**Heat shock protein 60, mitochondrial (HSP60) in Saccharomyces cerevisiae**

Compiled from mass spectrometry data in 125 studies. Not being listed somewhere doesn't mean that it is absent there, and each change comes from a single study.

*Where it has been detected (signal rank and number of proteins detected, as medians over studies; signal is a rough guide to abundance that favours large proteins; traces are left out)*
- meiotic cells; no. 40 of 2600 (1 study)
- colonies; no. 41 of 2500 (1 study)
- cultured cells; no. 76 of 2700 (98 studies, middle half 35 to 120)
- yeast bread (Triticum aestivum with Saccharomyces cerevisiae); no. 150 of 1400 (1 study)

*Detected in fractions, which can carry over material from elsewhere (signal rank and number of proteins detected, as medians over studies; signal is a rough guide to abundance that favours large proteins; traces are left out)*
- cultured cells, 3,000 g pellet; no. 7 of 3900 (1 study)
- cultured cells, mitochondria; no. 7 of 2600 (7 studies, 3 to 35)
- cultured cells, 1,000 g pellet; no. 11 of 3900 (1 study)
- cultured cells, nucleus; no. 37 of 3400 (2 studies, 9 to 65)
- cultured cells, vacuoles; no. 32 of 1600 (4 studies, 10 to 100)
- cultured cells, 6,000 g pellet; no. 72 of 4000 (1 study)
- cultured cells, soluble fraction; no. 82 of 2200 (4 studies, 52 to 150)
- cultured cells, insoluble fraction; no. 120 of 3000 (2 studies, 88 to 150)
- cultured cells, vacuolar membrane; no. 120 of 2600 (1 study)
- cultured cells, ribosomes; no. 110 of 1900 (1 study)
- cultured cells, crude membranes; no. 160 of 3500 (1 study)
- cultured cells, polysome fraction F2 (disomes); no. 110 of 920 (1 study)
- cultured cells, monosome fraction F1; no. 120 of 1000 (1 study)
- cultured cells, heavy polysome fraction F5; no. 120 of 680 (1 study)
- cultured cells, polysome fraction F3; no. 140 of 840 (1 study)
- cultured cells, polysome fraction F4; no. 140 of 810 (1 study)
- cultured cells, chromatin; no. 380 of 4300 (2 studies, 330 to 430)

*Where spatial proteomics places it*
- mitochondrion; yeast cells

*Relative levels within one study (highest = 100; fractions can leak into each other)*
- fractions of cultured cells: whole 100, crude membranes 38, carbonate-washed membranes 14, ER membranes, Rtn1 immunoisolation 12
- fractions of cultured cells: 100 kDa filter retentate 100, 50 kDa filter retentate 21, 30 kDa filter retentate 13
- fractions of cultured cells: 3,000 g pellet 100, 1,000 g pellet 78, 6,000 g pellet 24, 12,000 g pellet 1, down to 24,000 g pellet 1

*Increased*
- rpn4 deletion vs wild type, both untreated [wild-type Saccharomyces cerevisiae cells grown in SCD medium]: 1.8-fold (n=4)
- 42 °C for 30 min vs 25 °C [Saccharomyces cerevisiae cultures (total lysate)]: 1.8-fold (n=3)
- 37 °C for 30 min vs 25 °C [soluble fraction of Saccharomyces cerevisiae cultures]: 1.6-fold (n=6)
- 37 °C for 30 min then recovery at 25 °C vs 25 °C [soluble fraction of Saccharomyces cerevisiae cultures]: 1.6-fold (n=3)
- heat stress 37 °C for 30 min vs 25 °C, both with bortezomib [Saccharomyces cerevisiae cells in culture, treated with bortezomib]: 2-fold (n=3)
- 42 °C for 60 min vs 25 °C, wild type [Saccharomyces cerevisiae cells]: 1.8-fold (n=3)
- 37 °C for 60 min vs 25 °C, wild type [Saccharomyces cerevisiae cells]: 2.1-fold (n=3)
- 41°C for 4 h vs 25°C, in wild-type [Saccharomyces cerevisiae BY4741 cells grown in YPD]: 4.4-fold (n=3)
- heat stress (39 C) vs unstressed [formaldehyde cross-linked total lysate (low-speed clarified) of Saccharomyces cerevisiae cells expressing Myc-tagged Tpk3]: 1.8-fold (n=3)
- heat stress (39 C) vs unstressed, supernatant fraction [high-speed sedimentation fractions of cross-linked lysate of Saccharomyces cerevisiae cells expressing Myc-tagged Tpk3]: 1.6-fold (n=3)
- desiccated and rehydrated soluble fraction vs total lysate [clarified lysate of Saccharomyces cerevisiae BY4742 cells from log-phase culture]: 1.7-fold (n=3)
- ethanol vs glucose as carbon source, wild type [Saccharomyces cerevisiae cells]: 1.7-fold (n=4)
- 37 °C vs 23 °C in wild type [mitochondria isolated from Saccharomyces cerevisiae YPH499 cells]: 1.7-fold (n=4)

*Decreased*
- 24 h vs start of fermentation [Saccharomyces cerevisiae yeast cells in beer fermentation]: 2.3-fold (n=2)
- 12 °C vs 30 °C [Saccharomyces cerevisiae bioethanol strain Ethanol Red grown in anaerobic glucose-limited chemostats]: 2-fold (n=3)
- Hsf1 depletion with Msn2/Msn4 deletion vs wild type, at 37 °C for 60 min [Saccharomyces cerevisiae cells]: 1.9-fold (n=3)
- Hsf1 depletion with Msn2/Msn4 deletion vs control strain, at 37 °C for 30 min [Saccharomyces cerevisiae anchor-away strain cells]: 2.8-fold (n=3)
- 10 mM 3-AT (15 min) vs untreated, monosome fraction [sucrose gradient fractions of formaldehyde-crosslinked cytoplasmic extracts from Saccharomyces cerevisiae BY4741 cells]: 2-fold (n=4)
- 2 h recovery vs YPE growth, wild type [Saccharomyces cerevisiae cells]: 1.5-fold (n=3)
- 10 h vs 0 h in sporulation medium [diploid SK1 budding yeast cells]: 1.5-fold (n=3)

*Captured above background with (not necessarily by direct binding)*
- HA-PUB1 mutant N pull-down vs background control pull-down [anti-HA pull-downs from Saccharomyces cerevisiae cell lysates]: 2.2-fold (n=5)
- HA-Gid11 pull-down vs untagged control, cells grown on ethanol [anti-HA pull-downs from Saccharomyces cerevisiae cells grown on ethanol]: 7.2-fold (n=4)
- V5-Pdr3 pull-down vs untagged control, both under import stress [anti-V5 pull-downs of V5-Pdr3 from W303 yeast cells vs anti-V5 pull-downs from W303 yeast cells (no V5 tag control)]: 2.1-fold (n=2)
- intermembrane space APEX vs no APEX, wild type [streptavidin pull-downs of biotinylated proteins from isolated mitochondria of Saccharomyces cerevisiae]: 3.1-fold (n=4)
- Aim11-HA pull-down vs empty vector [anti-HA immunoprecipitates from isolated mitochondria of Saccharomyces cerevisiae]: 14-fold (n=2)

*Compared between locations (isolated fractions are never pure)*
- pellet vs supernatant fraction, unstressed [high-speed sedimentation fractions of cross-linked lysate of Saccharomyces cerevisiae cells expressing Myc-tagged Tpk3]: 15-fold lower (n=3)
- Elo3-isolated ER membranes vs whole cell lysate [Saccharomyces cerevisiae cells expressing Elo3 bait grown in SCD complete medium]: 7.4-fold lower (n=3)
- Rtn1-isolated ER membranes vs whole cell lysate [Saccharomyces cerevisiae cells expressing Rtn1 bait grown in SCD complete medium]: 5.1-fold lower (n=3)

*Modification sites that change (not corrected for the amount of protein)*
- S141 phosphorylation (P19882): rapamycin for 1 h vs untreated, in npr1 deletion cells [Saccharomyces cerevisiae cells grown in synthetic dextrose complete medium]: 2.5-fold lower (n=3)
- S407 phosphorylation (P19882): nitrogen starvation vs exponential growth, wild type [Saccharomyces cerevisiae wild-type cells grown in synthetic dextrose complete medium]: 1.7-fold higher (n=6)
- S5 phosphorylation (P19882): nitrogen starvation vs exponential growth, wild type [Saccharomyces cerevisiae wild-type cells grown in synthetic dextrose complete medium]: 3.5-fold higher (n=6)
- T470 phosphorylation (P19882): nitrogen starvation vs exponential growth, wild type [Saccharomyces cerevisiae wild-type cells grown in synthetic dextrose complete medium]: 2-fold higher (n=6)